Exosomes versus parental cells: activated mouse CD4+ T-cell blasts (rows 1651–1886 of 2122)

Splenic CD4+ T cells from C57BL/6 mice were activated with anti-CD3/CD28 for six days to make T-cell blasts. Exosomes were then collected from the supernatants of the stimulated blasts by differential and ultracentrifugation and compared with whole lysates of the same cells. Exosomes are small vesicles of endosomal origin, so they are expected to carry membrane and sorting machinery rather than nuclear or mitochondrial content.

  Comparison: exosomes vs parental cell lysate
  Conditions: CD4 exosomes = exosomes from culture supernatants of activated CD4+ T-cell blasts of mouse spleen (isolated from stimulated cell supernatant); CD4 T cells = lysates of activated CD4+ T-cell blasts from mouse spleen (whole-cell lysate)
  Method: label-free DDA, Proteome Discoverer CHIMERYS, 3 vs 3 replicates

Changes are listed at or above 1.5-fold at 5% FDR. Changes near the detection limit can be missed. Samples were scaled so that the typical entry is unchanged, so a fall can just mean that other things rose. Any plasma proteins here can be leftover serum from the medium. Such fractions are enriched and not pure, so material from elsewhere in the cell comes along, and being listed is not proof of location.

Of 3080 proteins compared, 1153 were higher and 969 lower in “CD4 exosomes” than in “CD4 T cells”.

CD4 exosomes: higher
  Copb2 (Coatomer subunit beta')	3.4-fold, 3/3 agree
  Gm2a (Ganglioside GM2 activator)	3.4-fold, 3/3 agree
  Terf2 (Telomeric repeat-binding factor 2)	3.4-fold, 3/3 agree
  Msh6 (DNA mismatch repair protein Msh6)	3.4-fold, 3/3 agree
  Phf6 (PHD finger protein 6)	3.4-fold, 3/3 agree
  Ccny (Cyclin-Y)	3.4-fold, 3/3 agree
  Anxa1 (Annexin A1)	3.4-fold, 3/3 agree
  Gbp6 (Guanylate-binding protein 6)	3.4-fold, 3/3 agree
  Kif11 (Kinesin-like protein KIF11)	3.4-fold, 3/3 agree
  Twf2 (Twinfilin-2)	3.4-fold, 3/3 agree
  Tyk2 (Non-receptor tyrosine-protein kinase TYK2)	3.3-fold, 3/3 agree
  Med15 (Mediator of RNA polymerase II transcription subunit 15)	3.3-fold, 3/3 agree
  Cyth1 (Cytohesin-1)	3.3-fold, 3/3 agree
  Mtmr12 (Myotubularin-related protein 12)	3.3-fold, 3/3 agree
  Serpinb6 (Serpin B6)	3.3-fold, 3/3 agree
  Lrch4 (Leucine-rich repeat and calponin homology domain-containing protein 4)	3.3-fold, 3/3 agree
  Rap1a (Ras-related protein Rap-1A)	3.3-fold, 3/3 agree
  Atp6v1e1 (V-type proton ATPase subunit E 1)	3.3-fold, 3/3 agree
  Dnm2 (Dynamin-2)	3.3-fold, 3/3 agree
  Larp1 (La-related protein 1)	3.3-fold, 3/3 agree
  Vps36 (Vacuolar protein-sorting-associated protein 36)	3.3-fold, 3/3 agree
  Napg (Gamma-soluble NSF attachment protein)	3.3-fold, 3/3 agree
  Slk (STE20-like serine/threonine-protein kinase)	3.2-fold, 3/3 agree
  Aldoa (Fructose-bisphosphate aldolase A)	3.2-fold, 3/3 agree
  Ywhae (14-3-3 protein epsilon)	3.2-fold, 3/3 agree
  L1cam (Neural cell adhesion molecule L1)	3.2-fold, 3/3 agree
  Rpl36a (Large ribosomal subunit protein eL42)	3.2-fold, 3/3 agree
  Stk26 (Serine/threonine-protein kinase 26)	3.2-fold, 3/3 agree
  Stambpl1 (AMSH-like protease)	3.2-fold, 3/3 agree
  Vars1 (Valine--tRNA ligase)	3.2-fold, 3/3 agree
  Cox6c (Cytochrome c oxidase subunit 6C)	3.2-fold, 3/3 agree
  Snx6 (Sorting nexin-6)	3.2-fold, 3/3 agree
  Mien1 (Migration and invasion enhancer 1)	3.2-fold, 3/3 agree
  Picalm (Phosphatidylinositol-binding clathrin assembly protein)	3.1-fold, 3/3 agree
  Tm9sf4 (Transmembrane 9 superfamily member 4)	3.1-fold, 3/3 agree
  Tgtp2 (T-cell-specific guanine nucleotide triphosphate-binding protein 2)	3.1-fold, 3/3 agree
  Cyth4 (Cytohesin-4)	3.1-fold, 2/2 agree
  Htatip2 (Protein HTATIP2)	3.1-fold, 3/3 agree
  Slc35b2 (Adenosine 3'-phospho 5'-phosphosulfate transporter 1)	3.1-fold, 3/3 agree
  Capg (Macrophage-capping protein)	3.1-fold, 3/3 agree
  H3c1 (Histone H3.1)	3.1-fold, 3/3 agree
  Rida (2-iminobutanoate/2-iminopropanoate deaminase)	3.1-fold, 3/3 agree
  Tln1 (Talin-1)	3.1-fold, 3/3 agree
  Pcnt (Pericentrin)	3.1-fold, 3/3 agree
  Hspa8 (Heat shock cognate 71 kDa protein)	3-fold, 3/3 agree
  Elmo1 (Engulfment and cell motility protein 1)	3-fold, 3/3 agree
  Ppie (Peptidyl-prolyl cis-trans isomerase E)	3-fold, 3/3 agree
  Gba1 (Lysosomal acid glucosylceramidase)	3-fold, 3/3 agree
  Ammecr1 (Nuclear protein AMMECR1)	3-fold, 3/3 agree
  Cst7 (Cystatin-F)	3-fold, 3/3 agree
  Kiaa2013 (Uncharacterized protein KIAA2013)	3-fold, 3/3 agree
  Coro1a (Coronin-1A)	3-fold, 3/3 agree
  Mpp7 (MAGUK p55 subfamily member 7)	3-fold, 3/3 agree
  Arhgap18 (Rho GTPase-activating protein 18)	3-fold, 3/3 agree
  Rpl8 (Large ribosomal subunit protein uL2)	2.9-fold, 3/3 agree
  Psme2 (Proteasome activator complex subunit 2)	2.9-fold, 3/3 agree
  Mgat2 (Alpha-1,6-mannosyl-glycoprotein 2-beta-N-acetylglucosaminyltransferase)	2.9-fold, 3/3 agree
  Chmp6 (Charged multivesicular body protein 6)	2.9-fold, 2/2 agree
  Kcnab2 (Voltage-gated potassium channel subunit beta-2)	2.9-fold, 3/3 agree
  Plaa (Phospholipase A-2-activating protein)	2.9-fold, 3/3 agree
  Rab4b (Ras-related protein Rab-4B)	2.9-fold, 3/3 agree
  Taf2 (Transcription initiation factor TFIID subunit 2)	2.9-fold, 3/3 agree
  Tmem160 (Transmembrane protein 160)	2.9-fold, 3/3 agree
  Trappc6b (Trafficking protein particle complex subunit 6B)	2.9-fold, 3/3 agree
  Fcsk (L-fucose kinase)	2.9-fold, 3/3 agree
  Cops5 (COP9 signalosome complex subunit 5)	2.9-fold, 3/3 agree
  Huwe1 (E3 ubiquitin-protein ligase HUWE1)	2.8-fold, 3/3 agree
  Stk24 (Serine/threonine-protein kinase 24)	2.8-fold, 3/3 agree
  Ppfia2 (Liprin-alpha-2)	2.8-fold, 2/2 agree
  Sipa1 (Signal-induced proliferation-associated protein 1)	2.8-fold, 3/3 agree
  Ywhaz (14-3-3 protein zeta/delta)	2.8-fold, 3/3 agree
  Cactin (Splicing factor Cactin)	2.8-fold, 3/3 agree
  Prc1 (Protein regulator of cytokinesis 1)	2.8-fold, 3/3 agree
  Sgta (Small glutamine-rich tetratricopeptide repeat-containing protein alpha)	2.8-fold, 3/3 agree
  Arid1a (AT-rich interactive domain-containing protein 1A)	2.8-fold, 3/3 agree
  Zranb2 (Zinc finger Ran-binding domain-containing protein 2)	2.8-fold, 3/3 agree
  Lamtor1 (Ragulator complex protein LAMTOR1)	2.8-fold, 3/3 agree
  Iqgap1 (Ras GTPase-activating-like protein IQGAP1)	2.7-fold, 3/3 agree
  Zdhhc8 (Palmitoyltransferase ZDHHC8)	2.7-fold, 3/3 agree
  Gdi1 (Rab GDP dissociation inhibitor alpha)	2.7-fold, 3/3 agree
  Ipo11 (Importin-11)	2.7-fold, 3/3 agree
  Atp6ap2 (Renin receptor)	2.7-fold, 3/3 agree
  Slc9a6 (Sodium/hydrogen exchanger 6)	2.7-fold, 3/3 agree
  Ergic1 (Endoplasmic reticulum-Golgi intermediate compartment protein 1)	2.7-fold, 3/3 agree
  Ilvbl (2-hydroxyacyl-CoA lyase 2)	2.7-fold, 3/3 agree
  Cc2d1b (Coiled-coil and C2 domain-containing protein 1B)	2.7-fold, 3/3 agree
  Fry (Protein furry homolog)	2.7-fold, 3/3 agree
  Samm50 (Sorting and assembly machinery component 50 homolog)	2.7-fold, 3/3 agree
  Pitrm1 (Presequence protease, mitochondrial)	2.7-fold, 3/3 agree
  Gne (Bifunctional UDP-N-acetylglucosamine 2-epimerase/N-acetylmannosamine kinase)	2.7-fold, 3/3 agree
  Wdr74 (WD repeat-containing protein 74)	2.7-fold, 3/3 agree
  Rpl13a (Large ribosomal subunit protein uL13)	2.7-fold, 3/3 agree
  Atp6v0d1 (V-type proton ATPase subunit d 1)	2.7-fold, 3/3 agree
  Rab2a (Ras-related protein Rab-2A)	2.7-fold, 3/3 agree
  Arpc2 (Actin-related protein 2/3 complex subunit 2)	2.6-fold, 3/3 agree
  Pwp2 (Periodic tryptophan protein 2 homolog)	2.6-fold, 2/2 agree
  Ak3 (GTP:AMP phosphotransferase AK3, mitochondrial)	2.6-fold, 2/2 agree
  Dcp1a (mRNA-decapping enzyme 1A)	2.6-fold, 3/3 agree
  Apbb1ip (Amyloid beta A4 precursor protein-binding family B member 1-interacting protein)	2.6-fold, 3/3 agree
  Tnfsf8 (Tumor necrosis factor ligand superfamily member 8)	2.6-fold, 3/3 agree
  Sh3bgrl (Adapter Sh3bgrl)	2.6-fold, 3/3 agree
  Agfg1 (Arf-GAP domain and FG repeat-containing protein 1)	2.6-fold, 3/3 agree
  Thada (tRNA (32-2'-O)-methyltransferase regulator THADA)	2.6-fold, 3/3 agree
  Mob1b (MOB kinase activator 1B)	2.6-fold, 3/3 agree
  Dpp9 (Dipeptidyl peptidase 9)	2.6-fold, 2/2 agree
  Mapk1 (Mitogen-activated protein kinase 1)	2.6-fold, 3/3 agree
  Vasp (Vasodilator-stimulated phosphoprotein)	2.6-fold, 3/3 agree
  Eif4b (Eukaryotic translation initiation factor 4B)	2.6-fold, 3/3 agree
  Hsd17b12 (Very-long-chain 3-oxoacyl-CoA reductase)	2.5-fold, 3/3 agree
  Septin11 (Septin-11)	2.5-fold, 3/3 agree
  Wdr37 (WD repeat-containing protein 37)	2.5-fold, 3/3 agree
  Tpm3 (Tropomyosin alpha-3 chain)	2.5-fold, 3/3 agree
  Rad50 (DNA repair protein RAD50)	2.5-fold, 3/3 agree
  Nubp1 (Cytosolic Fe-S cluster assembly factor NUBP1)	2.5-fold, 3/3 agree
  Ddx46 (Probable ATP-dependent RNA helicase DDX46)	2.5-fold, 3/3 agree
  Slc2a1 (Solute carrier family 2, facilitated glucose transporter member 1)	2.5-fold, 3/3 agree
  Cnnm4 (Metal transporter CNNM4)	2.5-fold, 3/3 agree
  Evi2b (Protein EVI2B)	2.5-fold, 3/3 agree

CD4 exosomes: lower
  Psmc1 (26S proteasome regulatory subunit 4)	2.9-fold, 3/3 agree
  Gars1 (Glycine--tRNA ligase)	2.9-fold, 3/3 agree
  Mepce (7SK snRNA methylphosphate capping enzyme)	2.9-fold, 3/3 agree
  Supt5h (Transcription elongation factor SPT5)	2.9-fold, 3/3 agree
  Hspbp1 (Hsp70-binding protein 1)	2.9-fold, 3/3 agree
  Rae1 (mRNA export factor)	2.9-fold, 2/2 agree
  Txnl1 (Thioredoxin-like protein 1)	2.9-fold, 3/3 agree
  Atp6v1d (V-type proton ATPase subunit D)	2.8-fold, 3/3 agree
  Sumo2 (Small ubiquitin-related modifier 2)	2.8-fold, 3/3 agree
  Vps45 (Vacuolar protein sorting-associated protein 45)	2.8-fold, 3/3 agree
  Polr2b (DNA-directed RNA polymerase II subunit RPB2)	2.8-fold, 3/3 agree
  Nop58 (Nucleolar protein 58)	2.8-fold, 3/3 agree
  Ccs (Copper chaperone for superoxide dismutase)	2.8-fold, 3/3 agree
  Rapgef2 (Rap guanine nucleotide exchange factor 2)	2.8-fold, 2/2 agree
  Pabpc1 (Polyadenylate-binding protein 1)	2.8-fold, 3/3 agree
  Krr1 (KRR1 small subunit processome component homolog)	2.8-fold, 3/3 agree
  Cdk1 (Cyclin-dependent kinase 1)	2.8-fold, 3/3 agree
  Rbm25 (RNA-binding protein 25)	2.8-fold, 3/3 agree
  Rpl19 (Large ribosomal subunit protein eL19)	2.8-fold, 3/3 agree
  Ntpcr (Cancer-related nucleoside-triphosphatase homolog)	2.8-fold, 2/2 agree
  Usp8 (Ubiquitin carboxyl-terminal hydrolase 8)	2.8-fold, 3/3 agree
  Pds5a (Sister chromatid cohesion protein PDS5 homolog A)	2.8-fold, 3/3 agree
  Smc1a (Structural maintenance of chromosomes protein 1A)	2.8-fold, 3/3 agree
  Glrx (Glutaredoxin-1)	2.8-fold, 3/3 agree
  Hnrnpa2b1 (Heterogeneous nuclear ribonucleoproteins A2/B1)	2.8-fold, 3/3 agree
  Myl12b (Myosin regulatory light chain 12B)	2.7-fold, 3/3 agree
  Matr3 (Matrin-3)	2.7-fold, 3/3 agree
  Psmd1 (26S proteasome non-ATPase regulatory subunit 1)	2.7-fold, 3/3 agree
  Sf3a1 (Splicing factor 3A subunit 1)	2.7-fold, 3/3 agree
  Irf8 (Interferon regulatory factor 8)	2.7-fold, 3/3 agree
  Ncl (Nucleolin)	2.7-fold, 3/3 agree
  Psph (Phosphoserine phosphatase)	2.7-fold, 3/3 agree
  Hnrnpk (Heterogeneous nuclear ribonucleoprotein K)	2.7-fold, 3/3 agree
  Naa15 (N-alpha-acetyltransferase 15, NatA auxiliary subunit)	2.7-fold, 3/3 agree
  Isy1 (Pre-mRNA-splicing factor ISY1 homolog)	2.7-fold, 3/3 agree
  Stat3 (Signal transducer and activator of transcription 3)	2.7-fold, 3/3 agree
  Hsd11b1 (11-beta-hydroxysteroid dehydrogenase 1)	2.7-fold, 3/3 agree
  Crkl (Crk-like protein)	2.7-fold, 3/3 agree
  Evl (Ena/VASP-like protein)	2.7-fold, 3/3 agree
  Ppp1r12a (Protein phosphatase 1 regulatory subunit 12A)	2.7-fold, 3/3 agree
  Eif3j2 (Eukaryotic translation initiation factor 3 subunit J-B)	2.7-fold, 3/3 agree
  RTRAF (RNA transcription, translation and transport factor protein)	2.6-fold, 3/3 agree
  Usp5 (Ubiquitin carboxyl-terminal hydrolase 5)	2.6-fold, 3/3 agree
  Rpl27 (Large ribosomal subunit protein eL27)	2.6-fold, 3/3 agree
  Oga (Protein O-GlcNAcase)	2.6-fold, 3/3 agree
  Psmc4 (26S proteasome regulatory subunit 6B)	2.6-fold, 3/3 agree
  Txndc12 (Thioredoxin domain-containing protein 12)	2.6-fold, 3/3 agree
  Phb1 (Prohibitin 1)	2.6-fold, 3/3 agree
  Srp68 (Signal recognition particle subunit SRP68)	2.6-fold, 3/3 agree
  Atp6v1c1 (V-type proton ATPase subunit C 1)	2.6-fold, 3/3 agree
  Psip1 (PC4 and SFRS1-interacting protein)	2.6-fold, 3/3 agree
  Ap1g2 (AP-1 complex subunit gamma-like 2)	2.6-fold, 3/3 agree
  Ddx54 (ATP-dependent RNA helicase DDX54)	2.6-fold, 2/2 agree
  Exosc3 (Exosome complex component RRP40)	2.6-fold, 3/3 agree
  Clip1 (CAP-Gly domain-containing linker protein 1)	2.5-fold, 3/3 agree
  Prep (Prolyl endopeptidase)	2.5-fold, 3/3 agree
  Atxn10 (Ataxin-10)	2.5-fold, 3/3 agree
  Supt16h (FACT complex subunit SPT16)	2.5-fold, 3/3 agree
  Fkbp3 (Peptidyl-prolyl cis-trans isomerase FKBP3)	2.5-fold, 3/3 agree
  Rars2 (Probable arginine--tRNA ligase, mitochondrial)	2.5-fold, 3/3 agree
  Cfap20 (Cilia- and flagella-associated protein 20)	2.5-fold, 3/3 agree
  Adh5 (Alcohol dehydrogenase class-3)	2.5-fold, 3/3 agree
  Eif4g2 (Eukaryotic translation initiation factor 4 gamma 2)	2.5-fold, 3/3 agree
  Ddx27 (Probable ATP-dependent RNA helicase DDX27)	2.5-fold, 3/3 agree
  Acp1 (Low molecular weight phosphotyrosine protein phosphatase)	2.5-fold, 3/3 agree
  Dazap1 (DAZ-associated protein 1)	2.5-fold, 3/3 agree
  Ilf3 (Interleukin enhancer-binding factor 3)	2.4-fold, 3/3 agree
  Eif2s1 (Eukaryotic translation initiation factor 2 subunit 1)	2.4-fold, 3/3 agree
  Rpa1 (Replication protein A 70 kDa DNA-binding subunit)	2.4-fold, 3/3 agree
  Cndp2 (Cytosolic non-specific dipeptidase)	2.4-fold, 3/3 agree
  Bzw1 (eIF5-mimic protein 2)	2.4-fold, 3/3 agree
  Phb2 (Prohibitin-2)	2.4-fold, 3/3 agree
  Setd1a (Histone-lysine N-methyltransferase SETD1A)	2.4-fold, 3/3 agree
  Mrps34 (Small ribosomal subunit protein mS34)	2.4-fold, 3/3 agree
  Ndrg3 (Protein NDRG3)	2.4-fold, 3/3 agree
  Madd (MAP kinase-activating death domain protein)	2.4-fold, 3/3 agree
  Mtrex (Exosome RNA helicase MTR4)	2.4-fold, 3/3 agree
  Ncdn (Neurochondrin)	2.4-fold, 3/3 agree
  Rbpj (Recombining binding protein suppressor of hairless)	2.4-fold, 2/2 agree
  Mapkapk2 (MAP kinase-activated protein kinase 2)	2.4-fold, 3/3 agree
  Stat5a (Signal transducer and activator of transcription 5A)	2.4-fold, 3/3 agree
  Cops7b (COP9 signalosome complex subunit 7b)	2.4-fold, 3/3 agree
  Ddx21 (Nucleolar RNA helicase 2)	2.4-fold, 3/3 agree
  Acin1 (Apoptotic chromatin condensation inducer in the nucleus)	2.4-fold, 3/3 agree
  Tubb6 (Tubulin beta-6 chain)	2.3-fold, 3/3 agree
  Copb1 (Coatomer subunit beta)	2.3-fold, 3/3 agree
  Lrpprc (Leucine-rich PPR motif-containing protein, mitochondrial)	2.3-fold, 3/3 agree
  Tbl1xr1 (F-box-like/WD repeat-containing protein TBL1XR1)	2.3-fold, 3/3 agree
  Actn1 (Alpha-actinin-1)	2.3-fold, 3/3 agree
  Gbp7 (Guanylate-binding protein 7)	2.3-fold, 3/3 agree
  Fam114a2 (Protein FAM114A2)	2.3-fold, 3/3 agree
  H2bc9 (Histone H2B type 1-H)	2.3-fold, 3/3 agree
  Prim1 (DNA primase small subunit)	2.3-fold, 2/2 agree
  Dpf2 (Zinc finger protein ubi-d4)	2.3-fold, 3/3 agree
  Sf3b2 (Splicing factor 3B subunit 2)	2.3-fold, 3/3 agree
  Impdh2 (Inosine-5'-monophosphate dehydrogenase 2)	2.3-fold, 3/3 agree
  Tmx4 (Thioredoxin-related transmembrane protein 4)	2.3-fold, 2/2 agree
  Ndufs3 (NADH dehydrogenase [ubiquinone] iron-sulfur protein 3, mitochondrial)	2.3-fold, 3/3 agree
  Snrpb (Small nuclear ribonucleoprotein-associated protein B)	2.2-fold, 3/3 agree
  Eif4a1 (Eukaryotic initiation factor 4A-I)	2.2-fold, 3/3 agree
  Ssb (Lupus La protein homolog)	2.2-fold, 3/3 agree
  Luc7l3 (Luc7-like protein 3)	2.2-fold, 3/3 agree
  Thumpd1 (THUMP domain-containing protein 1)	2.2-fold, 3/3 agree
  Pik3cd (Phosphatidylinositol 4,5-bisphosphate 3-kinase catalytic subunit delta isoform)	2.2-fold, 3/3 agree
  Rgs12 (Regulator of G-protein signaling 12)	2.2-fold, 3/3 agree
  Slc25a3 (Solute carrier family 25 member 3)	2.2-fold, 3/3 agree
  Prpf40a (Pre-mRNA-processing factor 40 homolog A)	2.2-fold, 3/3 agree
  Rpn2 (Dolichyl-diphosphooligosaccharide--protein glycosyltransferase subunit 2)	2.2-fold, 3/3 agree
  Gstt2 (Glutathione S-transferase theta-2)	2.2-fold, 3/3 agree
  Rpl10a (Large ribosomal subunit protein uL1)	2.2-fold, 3/3 agree
  Npepps (Puromycin-sensitive aminopeptidase)	2.2-fold, 3/3 agree
  Dnajb1 (DnaJ homolog subfamily B member 1)	2.2-fold, 3/3 agree
  Vcpip1 (Deubiquitinating protein VCPIP1)	2.2-fold, 3/3 agree
  Lgals3 (Galectin-3)	2.2-fold, 3/3 agree
  Numa1 (Nuclear mitotic apparatus protein 1)	2.2-fold, 3/3 agree
  Ganab (Neutral alpha-glucosidase AB)	2.2-fold, 3/3 agree
  Acly (ATP-citrate synthase)	2.2-fold, 3/3 agree
  Ptpn7 (Tyrosine-protein phosphatase non-receptor type 7)	2.2-fold, 2/2 agree